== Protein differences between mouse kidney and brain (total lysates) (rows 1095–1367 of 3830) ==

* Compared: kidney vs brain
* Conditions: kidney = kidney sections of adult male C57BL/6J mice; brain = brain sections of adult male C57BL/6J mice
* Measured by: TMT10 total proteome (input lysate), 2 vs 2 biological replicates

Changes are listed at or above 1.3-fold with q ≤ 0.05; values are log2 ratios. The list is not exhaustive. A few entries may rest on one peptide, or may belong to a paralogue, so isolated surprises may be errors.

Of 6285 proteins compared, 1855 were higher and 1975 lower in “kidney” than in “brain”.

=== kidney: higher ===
* Rpl14, Large ribosomal subunit protein eL14 — +1.7
* Kng2, Kng2 protein — +1.7
* Rhod, Ras homolog gene family, member D, isoform CRA_b — +1.7
* Btd, Biotinidase — +1.7
* Ralgapa2, Ral GTPase-activating protein subunit alpha-2 — +1.7
* Prdx5, Peroxiredoxin-5, mitochondrial — +1.7
* Sis, Platelet-derived growth factor subunit B — +1.7
* Npl, N-acetylneuraminate lyase — +1.7
* Lgals1, Galectin-1 — +1.7
* Agtrap, Type-1 angiotensin II receptor-associated protein — +1.7
* Plekha7, Pleckstrin homology domain-containing family A member 7 — +1.7
* Ak2, Adenylate kinase 2, mitochondrial — +1.7
* Cd151, CD151 antigen — +1.7
* Ppl, Periplakin — +1.7
* Cyp7b1, Cytochrome P450 7B1 — +1.7
* H1-2, Histone H1.2 — +1.7
* Nhlrc3, NHL repeat-containing protein 3 — +1.7
* Cast, Calpastatin — +1.7
* Ethe1, Persulfide dioxygenase ETHE1, mitochondrial — +1.7
* Trim34a, E3 ubiquitin-protein ligase TRIM34A — +1.7
* Sod3, Extracellular superoxide dismutase [Cu-Zn] — +1.7
* Acss3, Acyl-CoA synthetase short-chain family member 3, mitochondrial — +1.7
* Rab25, RAB25, member RAS oncogene family, isoform CRA_b — +1.7
* Wls, Protein wntless homolog — +1.7
* Ap3b1, AP-3 complex subunit beta-1 — +1.7
* Mthfs, 5-formyltetrahydrofolate cyclo-ligase — +1.7
* Cers6, Ceramide synthase 6 — +1.7
* Aldh3a2, Aldehyde dehydrogenase — +1.7
* Pcbd2, Pterin-4-alpha-carbinolamine dehydratase 2 — +1.7
* Lap3, Cytosol aminopeptidase — +1.7
* Ppa2, Inorganic pyrophosphatase 2, mitochondrial — +1.7
* Slc2a2, Solute carrier family 2, facilitated glucose transporter member 2 — +1.7
* Kyat1, Ccbl1 protein — +1.7
* A0A140T8M7, Protein Rpl23a-ps3 — +1.7
* Serpinc1, Antithrombin-III — +1.7
* Slc1a1, Excitatory amino acid transporter 3 — +1.7
* Mgat2, Alpha-1,6-mannosyl-glycoprotein 2-beta-N-acetylglucosaminyltransferase — +1.6
* Ptpn6, Tyrosine-protein phosphatase non-receptor type 6 — +1.6
* Pccb, Propionyl-CoA carboxylase beta chain, mitochondrial — +1.6
* Clybl, Citramalyl-CoA lyase, mitochondrial — +1.6
* Uap1l1, UDP-N-acetylhexosamine pyrophosphorylase-like protein 1 — +1.6
* P4hb, Protein disulfide-isomerase — +1.6
* Lmf2, Lipase maturation factor 2 — +1.6
* Rrbp1, Ribosome-binding protein 1 — +1.6
* Slc17a1, Sodium-dependent phosphate transport protein 1 — +1.6
* Xrcc1, DNA repair protein XRCC1 — +1.6
* Lbr, Delta(14)-sterol reductase LBR — +1.6
* Rsu1, Ras suppressor protein 1 — +1.6
* Lamc1, Laminin subunit gamma-1 — +1.6
* Tinagl1, Tubulointerstitial nephritis antigen-like — +1.6
* Tha1, L-threonine aldolase — +1.6
* Rmdn1, Regulator of microtubule dynamics protein 1 — +1.6
* Gstm2, Glutathione S-transferase Mu 2 — +1.6
* Bcat2, Branched-chain-amino-acid aminotransferase, mitochondrial — +1.6
* H1-0, Histone H1.0 — +1.6
* Bcam, Basal cell adhesion molecule — +1.6
* Aox2, Aldehyde oxidase 2 — +1.6
* Hmgb2, High mobility group protein B2 — +1.6
* Slc25a20, Mitochondrial carnitine/acylcarnitine carrier protein — +1.6
* Slc22a7, Solute carrier family 22 member 7 — +1.6
* Fkbp9, Peptidyl-prolyl cis-trans isomerase FKBP9 — +1.6
* Lpp, Lipoma-preferred partner homolog — +1.6
* Mavs, Mitochondrial antiviral-signaling protein — +1.6
* Abhd2, Monoacylglycerol lipase ABHD2 — +1.6
* Lactb, Lactamase, beta — +1.6
* Atp1a1, Sodium/potassium-transporting ATPase subunit alpha-1 — +1.6
* Apoa4, Apolipoprotein A-IV — +1.6
* Myh11, Myosin-11 — +1.6
* Myof, Myoferlin — +1.6
* Sgpp1, Sphingosine-1-phosphate phosphatase 1 — +1.6
* Slco1a5, Solute carrier organic anion transporter family member 1A5 — +1.6
* Ghr, Growth hormone receptor — +1.6
* Rbpms, RNA-binding protein with multiple splicing — +1.6
* Cpt2, Carnitine O-palmitoyltransferase 2, mitochondrial — +1.6
* Kyat3, Kynurenine--oxoglutarate transaminase 3 — +1.6
* Map3k10, Mitogen-activated protein kinase kinase kinase 10 — +1.6
* Ptcd3, Small ribosomal subunit protein mS39 — +1.6
* Esd, S-formylglutathione hydrolase — +1.6
* Serpina1e, Alpha-1-antitrypsin 1-5 — +1.6
* Mthfd1, C-1-tetrahydrofolate synthase, cytoplasmic — +1.6
* Ahnak, Protein Ahnak — +1.6
* Nhsl3, NHS-like protein 3 — +1.6
* Slfn5, Schlafen family member 5 — +1.6
* Rpl21, Large ribosomal subunit protein eL21 — +1.6
* Cmtm3, CKLF-like MARVEL transmembrane domain-containing protein 3 — +1.6
* Cmbl, Carboxymethylenebutenolidase homolog — +1.6
* Epb41, Protein 4.1 — +1.6
* Nherf1, Na(+)/H(+) exchange regulatory cofactor NHE-RF1 — +1.6
* Srrm1, Serine/arginine repetitive matrix protein 1 — +1.6
* Stat6, Signal transducer and transcription activator 6 — +1.6
* H3f3a, Histone H3 — +1.6
* Rbp4, Retinol-binding protein 4 — +1.6
* Oplah, 5-oxoprolinase — +1.6
* Ecel1, Endothelin-converting enzyme-like 1 — +1.6
* Lrrc1, Leucine-rich repeat-containing protein 1 — +1.6
* Arpc1b, Actin-related protein 2/3 complex subunit 1B — +1.6
* Hmgcl, Hydroxymethylglutaryl-CoA lyase, mitochondrial — +1.6
* Gvin1, Interferon-induced very large GTPase 1 — +1.6
* Aqp11, Aquaporin-11 — +1.6
* Ighv6-3, Protein Ighv6-3 — +1.6
* Sorbs3, Vinexin — +1.6
* Gas2, Growth arrest-specific protein 2 — +1.6
* Pacc1, Proton-activated chloride channel — +1.6
* Slc25a16, Graves disease carrier protein homolog — +1.5
* Mpc1, Mitochondrial pyruvate carrier 1 — +1.5
* Ctnnal1, Alpha-catulin — +1.5
* Abcc4, ATP-binding cassette sub-family C member 4 — +1.5
* Mrtfb, Megakaryoblastic leukemia 2 isoform 3 — +1.5
* Q8VE95, UPF0598 protein C8orf82 homolog — +1.5
* Scrn2, Secernin-2 — +1.5
* Sft2d3, Vesicle transport protein SFT2C — +1.5
* Cbr4, 3-oxoacyl-[acyl-carrier-protein] reductase — +1.5
* Ctsz, Cathepsin Z — +1.5
* Triobp, TRIO and F-actin-binding protein — +1.5
* P01644, Ig kappa chain V-V region HP R16.7 — +1.5
* Smpd2, Sphingomyelin phosphodiesterase 2 — +1.5
* Fga, Fibrinogen alpha chain — +1.5
* Fbln1, Fibulin-1 — +1.5
* H6pd, GDH/6PGL endoplasmic bifunctional protein — +1.5
* Ppcs, Phosphopantothenate--cysteine ligase — +1.5
* Efemp1, EGF-containing fibulin-like extracellular matrix protein 1 — +1.5
* Plscr1, Phospholipid scramblase 1 — +1.5
* Ciao2a, Cytosolic iron-sulfur assembly component 2A — +1.5
* Osbpl3, Oxysterol-binding protein — +1.5
* Zfp383, Protein Zfp383 — +1.5
* Serpina3k, Serine (or cysteine) peptidase inhibitor, clade A, member 3K — +1.5
* Bpnt1, 3'(2'),5'-bisphosphate nucleotidase 1 — +1.5
* Fdx1, Adrenodoxin, mitochondrial — +1.5
* Tgm2, Protein-glutamine gamma-glutamyltransferase 2 — +1.5
* Tf, Serotransferrin — +1.5
* Itga3, Integrin alpha-3 — +1.5
* Slc25a36, Solute carrier family 25 member 36 — +1.5
* Pkd2, Polycystin-2 — +1.5
* Tasor2, Protein TASOR 2 — +1.5
* Akap1, A-kinase anchor protein 1, mitochondrial — +1.5
* Ahsg, Alpha-2-HS-glycoprotein — +1.5
* Tpmt, Thiopurine S-methyltransferase — +1.5

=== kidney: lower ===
* Tph2, Tryptophan 5-hydroxylase 2 — -2.2
* Plcb1, 1-phosphatidylinositol 4,5-bisphosphate phosphodiesterase beta-1 — -2.2
* Sgsm1, Small G protein signaling modulator 1 — -2.2
* Glra1, Glycine receptor subunit alpha-1 — -2.2
* Sptbn2, Protein Sptbn2 — -2.2
* Gpsm1, G-protein-signaling modulator 1 — -2.2
* Ap2a1, AP-2 complex subunit alpha-1 — -2.2
* Tmeff1, Tomoregulin-1 — -2.2
* Syt7, Synaptotagmin-7 — -2.2
* Cyria, CYFIP-related Rac1 interactor A — -2.2
* Trio, Triple functional domain protein — -2.2
* Rgs20, Regulator of G-protein-signaling 20 — -2.2
* Epdr1, Mammalian ependymin-related protein 1 — -2.2
* Iqsec1, IQ motif and SEC7 domain-containing protein 1 — -2.2
* Inf2, Inverted formin-2 — -2.2
* Frmpd3, Protein Frmpd3 — -2.2
* Atp2b1, Plasma membrane calcium-transporting ATPase 1 — -2.2
* Septin4, Septin-4 — -2.2
* Exog, Nuclease EXOG, mitochondrial — -2.2
* Nrxn2, Protein Nrxn2 — -2.2
* Numbl, Numb-like protein — -2.2
* Gria4, Glutamate receptor 4 — -2.2
* Rap1gap2, Rap1 GTPase-activating protein 2 — -2.2
* Tmcc2, Transmembrane and coiled-coil domains protein 2 — -2.2
* Ptgds, Prostaglandin-H2 D-isomerase — -2.2
* D430041D05Rik, Protein D430041D05Rik — -2.2
* Lgi2, LGI2B brain-derived splice form — -2.2
* Hapln3, Hyaluronan and proteoglycan link protein 3 — -2.2
* Ctbp1, C-terminal-binding protein 1 — -2.2
* Sacs, Sacsin — -2.2
* Cyfip2, Cytoplasmic FMR1-interacting protein 2 — -2.2
* Snx25, Sorting nexin-25 — -2.2
* Ptpre, Receptor-type tyrosine-protein phosphatase epsilon — -2.2
* Slc30a3, Probable proton-coupled zinc antiporter SLC30A3 — -2.2
* Sv2c, Sv2c protein — -2.2
* Cntfr, Ciliary neurotrophic factor receptor subunit alpha — -2.2
* Kcnma1, Calcium-activated potassium channel subunit alpha-1 — -2.2
* Ppp1r9b, Neurabin-2 — -2.2
* Prickle2, Prickle-like 2 (Drosophila) — -2.2
* Kcnj13, Inward rectifier potassium channel 13 — -2.2
* Ppp1r9a, Protein Ppp1r9a — -2.2
* Plppr2, Phospholipid phosphatase-related protein type 2 — -2.2
* Sphkap, A-kinase anchor protein SPHKAP — -2.2
* Mthfd1l, Monofunctional C1-tetrahydrofolate synthase, mitochondrial — -2.2
* Kctd8, BTB/POZ domain-containing protein KCTD8 — -2.2
* Sccpdh, Saccharopine dehydrogenase-like oxidoreductase — -2.2
* Ppp2r5e, Serine/threonine-protein phosphatase 2A 56 kDa regulatory subunit epsilon isoform — -2.2
* Grm7, Metabotropic glutamate receptor 7 — -2.2
* Pfkp, ATP-dependent 6-phosphofructokinase — -2.2
* Pla2g4c, Cytosolic phospholipase A2 gamma — -2.2
* Elavl3, ELAV-like protein 3 — -2.2
* Pcmt1, Protein-L-isoaspartate O-methyltransferase — -2.2
* Hspa4l, Heat shock 70 kDa protein 4L — -2.2
* E9PZM8, Neuronal pentraxin receptor — -2.2
* Mblac2, Acyl-coenzyme A thioesterase MBLAC2 — -2.2
* Hcn1, Potassium/sodium hyperpolarization-activated cyclic nucleotide-gated channel 1 — -2.2
* Prkce, Protein kinase C epsilon type — -2.2
* Tiam1, T-lymphoma invasion and metastasis-inducing protein 1 — -2.1
* 5031439G07Rik, Protein 5031439G07Rik — -2.1
* Ppp2ca, Serine/threonine-protein phosphatase 2A catalytic subunit alpha isoform — -2.1
* Igsf21, Immunoglobulin superfamily member 21 — -2.1
* Nf1, Neurofibromin — -2.1
* Rasa3, Ras GTPase-activating protein 3 — -2.1
* Syngap1, Ras/Rap GTPase-activating protein SynGAP — -2.1
* Camkk1, Calcium/calmodulin-dependent protein kinase kinase 1 — -2.1
* Spire1, Protein spire homolog 1 — -2.1
* Pde2a, cGMP-dependent 3',5'-cyclic phosphodiesterase — -2.1
* Necap1, Adaptin ear-binding coat-associated protein 1 — -2.1
* Ube2o, (E3-independent) E2 ubiquitin-conjugating enzyme UBE2O — -2.1
* Tmem132a, Transmembrane protein 132A — -2.1
* Ptprn, Protein tyrosine phosphatase receptor type N — -2.1
* Inpp1, Inositol polyphosphate 1-phosphatase — -2.1
* Ndrg3, Protein NDRG3 — -2.1
* Gpr37l1, G-protein coupled receptor 37-like 1 — -2.1
* Q9D9H8, Mitochondrial protein C2orf69 homolog — -2.1
* Atp2b4, Calcium-transporting ATPase — -2.1
* Atp6v0d1, V-type proton ATPase subunit d 1 — -2.1
* Coro2a, Coronin — -2.1
* Fsd1l, FSD1-like protein — -2.1
* Sptbn4, Protein Sptbn4 — -2.1
* Nbea, Neurobeachin — -2.1
* Snap47, Synaptosomal-associated protein 47 — -2.1
* Hpca, Neuron-specific calcium-binding protein hippocalcin — -2.1
* Ckmt1, Creatine kinase U-type, mitochondrial — -2.1
* Adgra1, Adhesion G protein-coupled receptor A1 — -2.1
* Sorcs2, VPS10 domain-containing receptor SorCS2 — -2.1
* Pip4k2b, Phosphatidylinositol 5-phosphate 4-kinase type-2 beta — -2.1
* Sarm1, NAD(+) hydrolase SARM1 — -2.1
* Lxn, Latexin — -2.1
* Pip5k1c, Phosphatidylinositol 4-phosphate 5-kinase type-1 gamma — -2.1
* Prkca, Protein kinase C — -2.1
* Cit, Citron Rho-interacting kinase — -2.1
* Cd99l2, CD99 antigen-like protein 2 — -2.1
* Nt5m, 5'(3')-deoxyribonucleotidase, mitochondrial — -2.1
* Prpf40b, PRP40 pre-mRNA processing factor 40 homolog B (Yeast) — -2.1
* Ubash3b, Ubiquitin-associated and SH3 domain-containing protein B — -2.1
* Rtn4, Reticulon-4 — -2.1
* Rab27b, RAB27b, member RAS oncogene family, isoform CRA_a — -2.1
* Plcl2, Inactive phospholipase C-like protein 2 — -2.1
* Tmem263, Transmembrane protein 263 — -2.1
* Arhgap33, Rho GTPase-activating protein 33 — -2.1
* Ankrd29, Protein Ankrd29 — -2.1
* Grid2ip, Delphilin — -2.1
* Ipcef1, Interactor protein for cytohesin exchange factors 1 — -2.1
* Pla2g7, Platelet-activating factor acetylhydrolase — -2.1
* Wdr47, WD repeat-containing protein 47 — -2.1
* Mapt, Microtubule-associated protein — -2.1
* Dzank1, Double zinc ribbon and ankyrin repeat-containing protein 1 — -2.1
* Pygb, Glycogen phosphorylase, brain form — -2.1
* Slc12a2, Solute carrier family 12 member 2 — -2.1
* Syt5, Synaptotagmin-5 — -2.1
* Clta, Clathrin light chain A — -2.1
* Pkm, Pyruvate kinase PKM — -2.1
* Mras, Ras-related protein M-Ras — -2.0
* Map2k4, Dual specificity mitogen-activated protein kinase kinase 4 — -2.0
* Cpne4, Copine-4 — -2.0
* Gsk3a, Glycogen synthase kinase-3 alpha — -2.0
* Prkaca, cAMP-dependent protein kinase catalytic subunit alpha — -2.0
* Rgs6, Regulator of G-protein-signaling 6 — -2.0
* Ppfia3, Liprin-alpha-3 — -2.0
* Pam, Peptidyl-glycine alpha-amidating monooxygenase — -2.0
* Stmn3, Stathmin-3 — -2.0
* Rac3, RAS-related C3 botulinum substrate 3, isoform CRA_a — -2.0
* Stxbp5l, Syntaxin-binding protein 5-like — -2.0
* Trp53i11, Tumor protein p53-inducible protein 11 — -2.0
* Klc1, Kinesin light chain 1 — -2.0
* Arfgef3, Brefeldin A-inhibited guanine nucleotide-exchange protein 3 — -2.0
* Tom1l2, TOM1-like protein 2 — -2.0
* Rnf14, E3 ubiquitin-protein ligase RNF14 — -2.0
* D630045J12Rik, Protein D630045J12Rik — -2.0
* Slc25a22, Mitochondrial glutamate carrier 1 — -2.0
* Reep2, Receptor expression-enhancing protein 2 — -2.0
* Slc4a8, Electroneutral sodium bicarbonate exchanger 1 — -2.0
* Ywhab, 14-3-3 protein beta/alpha — -2.0
* Cadm4, Cell adhesion molecule 4 — -2.0
* Unc13a, Protein unc-13 homolog A — -2.0